## Chlamydomonas reinhardtii Chlorophyll a-b binding protein, chloroplastic (LhcI-3) [Q75VY8]

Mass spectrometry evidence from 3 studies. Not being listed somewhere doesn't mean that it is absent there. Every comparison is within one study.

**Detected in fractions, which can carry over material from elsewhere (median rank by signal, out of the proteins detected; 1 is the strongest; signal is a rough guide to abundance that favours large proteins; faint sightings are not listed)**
  cultured cells, thylakoids	no. 23 of 2200 (1 study)
  chloroplasts, thylakoid membranes	no. 27 of 380 (1 study)
  cultured cells, membranes	no. 65 of 1800 (1 study)
  thylakoids, BN-PAGE gel region	no. 74 of 820 (1 study)

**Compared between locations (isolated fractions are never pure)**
  chloroplast membrane fractions from Chlamydomonas reinhardtii cells; low-density membrane vs thylakoid membrane: 68× lower (n=2)